Title: 3-phosphoinositide dependent protein kinase 1 (PDPK1), Chlorocebus sabaeus

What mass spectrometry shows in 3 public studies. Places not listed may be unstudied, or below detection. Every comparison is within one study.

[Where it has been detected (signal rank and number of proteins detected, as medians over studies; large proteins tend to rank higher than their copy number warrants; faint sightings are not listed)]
• Vero E6 cells (Chlorocebus sabaeus with Severe acute respiratory syndrome coronavirus 2): rank 2000 of 5200 (2 studies, 1700 to 2400)
• Vero E6 cells: rank 2500 of 6100 (1 study)
• COS-7 cells: rank 4100 of 7900 (1 study)